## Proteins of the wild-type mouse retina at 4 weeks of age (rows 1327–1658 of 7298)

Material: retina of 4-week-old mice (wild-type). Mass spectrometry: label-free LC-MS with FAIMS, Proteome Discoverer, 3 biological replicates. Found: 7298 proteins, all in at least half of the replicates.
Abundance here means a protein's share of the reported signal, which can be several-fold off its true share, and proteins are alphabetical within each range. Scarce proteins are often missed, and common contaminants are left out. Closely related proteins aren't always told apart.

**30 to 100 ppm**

| gene | description |
| --- | --- |
| Abca8b | ABC-type organic anion transporter ABCA8B |
| Abcd3 | ATP-binding cassette sub-family D member 3 |
| Abcf2 | ATP-binding cassette sub-family F member 2 |
| Abr | Active breakpoint cluster region-related protein |
| Acaa1a | 3-ketoacyl-CoA thiolase A, peroxisomal |
| Acaa2 | 3-ketoacyl-CoA thiolase, mitochondrial |
| Acadl | Long-chain specific acyl-CoA dehydrogenase, mitochondrial |
| Actr10 | Actin-related protein 10 |
| Actr1b | Beta-centractin |
| Adnp | Activity-dependent neuroprotector homeobox protein |
| Adss1 | Adenylosuccinate synthetase isozyme 1 |
| Agk | Acylglycerol kinase, mitochondrial |
| Ago1 | Protein argonaute-1 |
| Ahcyl2 | Putative adenosylhomocysteinase 3 |
| Ahsa1 | Activator of 90 kDa heat shock protein ATPase homolog 1 |
| Ak1 | Adenylate kinase isoenzyme 1 |
| Akt3 | RAC-gamma serine/threonine-protein kinase |
| Aldh4a1 | Delta-1-pyrroline-5-carboxylate dehydrogenase, mitochondrial |
| Als2 | Alsin |
| Ano2 | Anoctamin-2 |
| Anp32e | Acidic leucine-rich nuclear phosphoprotein 32 family member E |
| Anxa7 | Annexin A7 |
| Ap1m1 | AP-1 complex subunit mu-1 |
| Arf4 | ADP-ribosylation factor 4 |
| Arfgap1 | ADP-ribosylation factor GTPase-activating protein 1 |
| Arhgap26 | Rho GTPase-activating protein 26 |
| Arhgap35 | Rho GTPase-activating protein 35 |
| Arhgef12 | Rho guanine nucleotide exchange factor 12 |
| Arhgef2 | Rho guanine nucleotide exchange factor 2 |
| Arid1b | AT-rich interactive domain-containing protein 1B |
| Asap1 | Arf-GAP with SH3 domain, ANK repeat and PH domain-containing protein 1 |
| Atad1 | Outer mitochondrial transmembrane helix translocase |
| Atp5f1e | ATP synthase F(1) complex subunit epsilon, mitochondrial |
| Atp5mk | ATP synthase F(0) complex subunit k, mitochondrial |
| Atxn10 | Ataxin-10 |
| Atxn2 | Ataxin-2 |
| Avl9 | Late secretory pathway protein AVL9 homolog |
| Bcr | Breakpoint cluster region protein |
| Birc6 | Dual E2 ubiquitin-conjugating enzyme/E3 ubiquitin-protein ligase BIRC6 |
| Brox | BRO1 domain-containing protein BROX |
| Bzw2 | eIF5-mimic protein 1 |
| Cab39 | Calcium-binding protein 39 |
| Cadm3 | Cell adhesion molecule 3 |
| Camk1d | Calcium/calmodulin-dependent protein kinase type 1D |
| Camk2g | Calcium/calmodulin-dependent protein kinase type II subunit gamma |
| Cap2 | Adenylyl cyclase-associated protein 2 |
| Cdc16 | Cell division cycle protein 16 homolog |
| Cdc23 | Cell division cycle protein 23 homolog |
| Cdc5l | Cell division cycle 5-like protein |
| Cdk13 | Cyclin-dependent kinase 13 |
| Cdk5 | Cyclin-dependent kinase 5 |
| Cecr2 | Chromatin remodeling regulator CECR2 |
| Celf1 | CUGBP Elav-like family member 1 |
| Celf2 | CUGBP Elav-like family member 2 |
| Cep170 | Centrosomal protein of 170 kDa |
| Chd7 | Chromodomain-helicase-DNA-binding protein 7 |
| Clint1 | Clathrin interactor 1 |
| Clptm1 | Putative lipid scramblase CLPTM1 |
| Cnot3 | CCR4-NOT transcription complex subunit 3 |
| Cog3 | Conserved oligomeric Golgi complex subunit 3 |
| Cops7a | COP9 signalosome complex subunit 7a |
| Coro1a | Coronin-1A |
| Cpne3 | Copine-3 |
| Cpne6 | Copine-6 |
| Cpsf7 | Cleavage and polyadenylation specificity factor subunit 7 |
| Crot | Peroxisomal carnitine O-octanoyltransferase |
| Cstf3 | Cleavage stimulation factor subunit 3 |
| Ctdp1 | RNA polymerase II subunit A C-terminal domain phosphatase |
| Ctnnd2 | Catenin delta-2 |
| Cyb5r3 | NADH-cytochrome b5 reductase 3 |
| Dab2ip | Disabled homolog 2-interacting protein |
| Dcaf8 | DDB1- and CUL4-associated factor 8 |
| Dctn4 | Dynactin subunit 4 |
| Ddah2 | Putative hydrolase DDAH2 |
| Ddx21 | Nucleolar RNA helicase 2 |
| Dek | Protein DEK |
| Dhrs1 | Dehydrogenase/reductase SDR family member 1 |
| Dhx36 | ATP-dependent DNA/RNA helicase DHX36 |
| Diras2 | GTP-binding protein Di-Ras2 |
| Dlg1 | Disks large homolog 1 |
| Dnajc7 | DnaJ homolog subfamily C member 7 |
| Dnm2 | Dynamin-2 |
| Dock9 | Dedicator of cytokinesis protein 9 |
| Drg2 | Developmentally-regulated GTP-binding protein 2 |
| Eci1 | Enoyl-CoA delta isomerase 1, mitochondrial |
| Efl1 | Elongation factor-like GTPase 1 |
| Eif2b5 | Translation initiation factor eIF2B subunit epsilon |
| Eif3f | Eukaryotic translation initiation factor 3 subunit F |
| Eif3h | Eukaryotic translation initiation factor 3 subunit H |
| Eif3i | Eukaryotic translation initiation factor 3 subunit I |
| Elac2 | Zinc phosphodiesterase ELAC protein 2 |
| Elapor1 | Endosome/lysosome-associated apoptosis and autophagy regulator 1 |
| Elp2 | Elongator complex protein 2 |
| Elp3 | Elongator complex protein 3 |
| Engase | Cytosolic endo-beta-N-acetylglucosaminidase |
| Enoph1 | Enolase-phosphatase E1 |
| Epb41l1 | Band 4.1-like protein 1 |
| Eps15l1 | Epidermal growth factor receptor substrate 15-like 1 |
| Erp44 | Endoplasmic reticulum resident protein 44 |
| Etf1 | Eukaryotic peptide chain release factor subunit 1 |
| Ewsr1 | RNA-binding protein EWS |
| Exoc4 | Exocyst complex component 4 |
| Exosc10 | Exosome complex component 10 |
| Fabp7 | Fatty acid-binding protein, brain |
| Faf1 | FAS-associated factor 1 |
| Faf2 | FAS-associated factor 2 |
| Fam162a | Protein FAM162A |
| Fen1 | Flap endonuclease 1 |
| Fkbp3 | Peptidyl-prolyl cis-trans isomerase FKBP3 |
| Fkbp5 | Peptidyl-prolyl cis-trans isomerase FKBP5 |
| Fn3krp | Ketosamine-3-kinase |
| Foxk1 | Forkhead box protein K1 |
| Fsd1l | FSD1-like protein |
| Gaa | Lysosomal alpha-glucosidase |
| Gad2 | Glutamate decarboxylase 2 |
| Ganc | Neutral alpha-glucosidase C |
| Gemin5 | Gem-associated protein 5 |
| Get3 | ATPase GET3 |
| Ghitm | Growth hormone-inducible transmembrane protein |
| Gnpda2 | Glucosamine-6-phosphate deaminase 2 |
| Golga5 | Golgin subfamily A member 5 |
| Gpd1l | Glycerol-3-phosphate dehydrogenase 1-like protein |
| Gpd2 | Glycerol-3-phosphate dehydrogenase, mitochondrial |
| Gprin1 | G protein-regulated inducer of neurite outgrowth 1 |
| Gramd1b | Protein Aster-B |
| Gripap1 | GRIP1-associated protein 1 |
| Gsta4 | Glutathione S-transferase A4 |
| Gulo | L-gulonolactone oxidase |
| H1-2 | Histone H1.2 |
| H1-5 | Histone H1.5 |
| Hadh | Hydroxyacyl-coenzyme A dehydrogenase, mitochondrial |
| Hdac2 | Histone deacetylase 2 |
| Hdac6 | Protein deacetylase HDAC6 |
| Hdgf | Hepatoma-derived growth factor |
| Hibadh | 3-hydroxyisobutyrate dehydrogenase, mitochondrial |
| Hibch | 3-hydroxyisobutyryl-CoA hydrolase, mitochondrial |
| Hmgcs1 | Hydroxymethylglutaryl-CoA synthase, cytoplasmic |
| Hnrnpa0 | Heterogeneous nuclear ribonucleoprotein A0 |
| Icmt | Protein-S-isoprenylcysteine O-methyltransferase |
| Idi1 | Isopentenyl-diphosphate Delta-isomerase 1 |
| Ilf2 | Interleukin enhancer-binding factor 2 |
| Ipo9 | Importin-9 |
| Iqsec1 | IQ motif and SEC7 domain-containing protein 1 |
| Jmy | Junction-mediating and -regulatory protein |
| Kbtbd11 | Kelch repeat and BTB domain-containing protein 11 |
| Khdrbs1 | KH domain-containing, RNA-binding, signal transduction-associated protein 1 |
| Kif1b | Kinesin-like protein KIF1B |
| Kpna2 | Importin subunit alpha-1 |
| Lap3 | Cytosol aminopeptidase |
| Larp7 | La-related protein 7 |
| Lima1 | LIM domain and actin-binding protein 1 |
| Lin7a | Protein lin-7 homolog A |
| Lnpep | Leucyl-cystinyl aminopeptidase |
| Lpcat1 | Lysophosphatidylcholine acyltransferase 1 |
| Lsm14a | Protein LSM14 homolog A |
| Lsm4 | U6 snRNA-associated Sm-like protein LSm4 |
| Luc7l3 | Luc7-like protein 3 |
| Map1lc3a | Microtubule-associated protein 1 light chain 3 alpha |
| Map1s | Microtubule-associated protein 1S |
| Map4k3 | Mitogen-activated protein kinase kinase kinase kinase 3 |
| Mapre1 | Microtubule-associated protein RP/EB family member 1 |
| Mapt | Microtubule-associated protein tau |
| Marchf5 | E3 ubiquitin-protein ligase MARCHF5 |
| Mark3 | MAP/microtubule affinity-regulating kinase 3 |
| Mast1 | Microtubule-associated serine/threonine-protein kinase 1 |
| Mccc1 | Methylcrotonoyl-CoA carboxylase subunit alpha, mitochondrial |
| Mef2d | Myocyte-specific enhancer factor 2D |
| Memo1 | Protein MEMO1 |
| Mgll | Monoglyceride lipase |
| Mon2 | Protein MON2 homolog |
| Mpc1 | Mitochondrial pyruvate carrier 1 |
| Mpdu1 | Mannose-P-dolichol utilization defect 1 protein |
| Msi2 | RNA-binding protein Musashi homolog 2 |
| Mtarc2 | Mitochondrial amidoxime reducing component 2 |
| Mtatp8 | ATP synthase F(0) complex subunit 8 |
| Mtch2 | Mitochondrial carrier homolog 2 |
| Mtcl1 | Microtubule cross-linking factor 1 |
| Mtco1 | Cytochrome c oxidase subunit 1 |
| Mtdh | Protein LYRIC |
| Mtmr7 | Phosphatidylinositol-3-phosphate phosphatase MTMR7 |
| Mtnd5 | NADH-ubiquinone oxidoreductase chain 5 |
| Nap1l1 | Nucleosome assembly protein 1-like 1 |
| Ncor2 | Nuclear receptor corepressor 2 |
| Ndufa12 | NADH dehydrogenase [ubiquinone] 1 alpha subcomplex subunit 12 |
| Ndufa13 | NADH dehydrogenase [ubiquinone] 1 alpha subcomplex subunit 13 |
| Ndufa8 | NADH dehydrogenase [ubiquinone] 1 alpha subcomplex subunit 8 |
| Ndufb11 | NADH dehydrogenase [ubiquinone] 1 beta subcomplex subunit 11, mitochondrial |
| Ndufb5 | NADH dehydrogenase [ubiquinone] 1 beta subcomplex subunit 5, mitochondrial |
| Ndufb9 | NADH dehydrogenase [ubiquinone] 1 beta subcomplex subunit 9 |
| Necap1 | Adaptin ear-binding coat-associated protein 1 |
| Nectin1 | Nectin-1 |
| Nhlrc2 | NHL repeat-containing protein 2 |
| Niban2 | Protein Niban 2 |
| Nit2 | Omega-amidase NIT2 |
| Nlgn2 | Neuroligin-2 |
| Nop56 | Nucleolar protein 56 |
| Nop58 | Nucleolar protein 58 |
| Nr2e3 | Photoreceptor-specific nuclear receptor |
| Nrxn3 | Neurexin-3 |
| Nsfl1c | NSFL1 cofactor p47 |
| Nsun2 | RNA cytosine C(5)-methyltransferase NSUN2 |
| Nub1 | NEDD8 ultimate buster 1 |
| Nudcd1 | NudC domain-containing protein 1 |
| Optn | Optineurin |
| Osbp2 | Oxysterol-binding protein 2 |
| Oxsr1 | Serine/threonine-protein kinase OSR1 |
| Pafah1b3 | Platelet-activating factor acetylhydrolase IB subunit alpha1 |
| Pak3 | Serine/threonine-protein kinase PAK 3 |
| Paqr4 | Progestin and adipoQ receptor family member 4 |
| Pcbp4 | Poly(rC)-binding protein 4 |
| Pde1b | Dual specificity calcium/calmodulin-dependent 3',5'-cyclic nucleotide phosphodiesterase 1B |
| Pdhx | Pyruvate dehydrogenase protein X component, mitochondrial |
| Pdlim5 | PDZ and LIM domain protein 5 |
| Pgam5 | Serine/threonine-protein phosphatase PGAM5, mitochondrial |
| Pgp | Glycerol-3-phosphate phosphatase |
| Phgdh | D-3-phosphoglycerate dehydrogenase |
| Pithd1 | PITH domain-containing protein 1 |
| Pitpnm3 | Membrane-associated phosphatidylinositol transfer protein 3 |
| Pitrm1 | Presequence protease, mitochondrial |
| Plcd3 | 1-phosphatidylinositol 4,5-bisphosphate phosphodiesterase delta-3 |
| Plekhf2 | Pleckstrin homology domain-containing family F member 2 |
| Plxna1 | Plexin-A1 |
| Ppil4 | Peptidyl-prolyl cis-trans isomerase-like 4 |
| Ppp4r3a | Serine/threonine-protein phosphatase 4 regulatory subunit 3A |
| Prkacb | cAMP-dependent protein kinase catalytic subunit beta |
| Prkce | Protein kinase C epsilon type |
| Prpf3 | U4/U6 small nuclear ribonucleoprotein Prp3 |
| Prpf31 | U4/U6 small nuclear ribonucleoprotein Prp31 |
| Psmb3 | Proteasome subunit beta type-3 |
| Psmb7 | Proteasome subunit beta type-7 |
| Psmd8 | 26S proteasome non-ATPase regulatory subunit 8 |
| Pten | Phosphatidylinositol 3,4,5-trisphosphate 3-phosphatase and dual-specificity protein phosphatase PTEN |
| Ptprd | Receptor-type tyrosine-protein phosphatase delta |
| Qrich1 | Transcriptional regulator QRICH1 |
| Rab1b | Ras-related protein Rab-1B |
| Rab35 | Ras-related protein Rab-35 |
| Rab4a | Ras-related protein Rab-4A |
| Rab5b | Ras-related protein Rab-5B |
| Rab8a | Ras-related protein Rab-8A |
| Rabggta | Geranylgeranyl transferase type-2 subunit alpha |
| Rad50 | DNA repair protein RAD50 |
| Ranbp6 | Ran-binding protein 6 |
| Rbm25 | RNA-binding protein 25 |
| Rbm28 | RNA-binding protein 28 |
| Rnf20 | E3 ubiquitin-protein ligase BRE1A |
| Rpl24 | Large ribosomal subunit protein eL24 |
| Rpl35 | Large ribosomal subunit protein uL29 |
| Rps14 | Small ribosomal subunit protein uS11 |
| Samhd1 | Deoxynucleoside triphosphate triphosphohydrolase SAMHD1 |
| Sbds | Ribosome maturation protein SBDS |
| Sccpdh | Saccharopine dehydrogenase-like oxidoreductase |
| Scrn2 | Secernin-2 |
| Scrn3 | Secernin-3 |
| Sdhc | Succinate dehydrogenase cytochrome b560 subunit, mitochondrial |
| Sec23b | Protein transport protein Sec23B |
| Sec62 | Translocation protein SEC62 |
| Sel1l | Protein sel-1 homolog 1 |
| Septin2 | Septin-2 |
| Sf1 | Splicing factor 1 |
| Sf3a2 | Splicing factor 3A subunit 2 |
| Sf3a3 | Splicing factor 3A subunit 3 |
| Sfxn1 | Sideroflexin-1 |
| Sh2b1 | SH2B adapter protein 1 |
| Sin3a | Paired amphipathic helix protein Sin3a |
| Slc25a25 | Mitochondrial adenyl nucleotide antiporter SLC25A25 |
| Slc27a1 | Long-chain fatty acid transport protein 1 |
| Slc30a9 | Proton-coupled zinc antiporter SLC30A9, mitochondrial |
| Slc8a1 | Sodium/calcium exchanger 1 |
| Smarca2 | SWI/SNF-related matrix-associated actin-dependent regulator of chromatin subfamily A member 2 |
| Smarcd1 | SWI/SNF-related matrix-associated actin-dependent regulator of chromatin subfamily D member 1 |
| Smg1 | Serine/threonine-protein kinase SMG1 |
| Smpd2 | Sphingomyelin phosphodiesterase 2 |
| Snap47 | Synaptosomal-associated protein 47 |
| Snrpd2 | Small nuclear ribonucleoprotein Sm D2 |
| Snx3 | Sorting nexin-3 |
| Sorl1 | Sortilin-related receptor |
| Spcs2 | Signal peptidase complex subunit 2 |
| Sphkap | A-kinase anchor protein SPHKAP |
| Spr | Sepiapterin reductase |
| Src | Proto-oncogene tyrosine-protein kinase Src |
| Srcin1 | SRC kinase signaling inhibitor 1 |
| Srpk2 | SRSF protein kinase 2 |
| Stat1 | Signal transducer and activator of transcription 1 |
| Stk39 | STE20/SPS1-related proline-alanine-rich protein kinase |
| Supt6h | Transcription elongation factor SPT6 |
| Surf4 | Surfeit locus protein 4 |
| Sympk | Symplekin |
| Taok1 | Serine/threonine-protein kinase TAO1 |
| Tars3 | Threonine--tRNA ligase 2, cytoplasmic |
| Tbc1d10b | TBC1 domain family member 10B |
| Tbc1d17 | TBC1 domain family member 17 |
| Tbc1d24 | TBC1 domain family member 24 |
| Tbc1d9b | TBC1 domain family member 9B |
| Tbk1 | Serine/threonine-protein kinase TBK1 |
| Tbl2 | Transducin beta-like protein 2 |
| Tiprl | TIP41-like protein |
| Tjp1 | Tight junction protein 1 |
| Tlk2 | Serine/threonine-protein kinase tousled-like 2 |
| Tma7 | Translation machinery-associated protein 7 |
| Tmem33 | Transmembrane protein 33 |
| Tmem67 | Meckelin |
| Tmx1 | Thioredoxin-related transmembrane protein 1 |
| Tmx3 | Protein disulfide-isomerase TMX3 |
| Tomm40 | Mitochondrial import receptor subunit TOM40 homolog |
| Trim9 | E3 ubiquitin-protein ligase TRIM9 |
| Ttc7b | Tetratricopeptide repeat protein 7B |
| Tub | Tubby protein |
| Tusc3 | Dolichyl-diphosphooligosaccharide--protein glycosyltransferase subunit TUSC3 |
| Txnl1 | Thioredoxin-like protein 1 |
| Ube2m | NEDD8-conjugating enzyme Ubc12 |
| Ube3c | Ubiquitin-protein ligase E3C |
| Ube4a | Ubiquitin conjugation factor E4 A |
| Ube4b | Ubiquitin conjugation factor E4 B |
| Ubtf | Nucleolar transcription factor 1 |
| Uckl1 | Uridine-cytidine kinase-like 1 |
| Upf2 | Regulator of nonsense transcripts 2 |
| Usp10 | Ubiquitin carboxyl-terminal hydrolase 10 |
| Usp39 | Ubiquitin carboxyl-terminal hydrolase 39 |
| Vac14 | Protein VAC14 homolog |
| Vat1 | Synaptic vesicle membrane protein VAT-1 homolog |
| Vps29 | Vacuolar protein sorting-associated protein 29 |
| Vps50 | Syndetin |
| Vps53 | Vacuolar protein sorting-associated protein 53 homolog |
| Wapl | Wings apart-like protein homolog |
| Wbp2 | WW domain-binding protein 2 |
| Wnk1 | Serine/threonine-protein kinase WNK1 |
| Wnk2 | Serine/threonine-protein kinase WNK2 |
| Wrnip1 | ATPase WRNIP1 |
| Xrcc6 | X-ray repair cross-complementing protein 6 |
| Zkscan1 | Zinc finger protein with KRAB and SCAN domains 1 |
| Znf207 | BUB3-interacting and GLEBS motif-containing protein ZNF207 |
| Znf385a | Zinc finger protein 385A |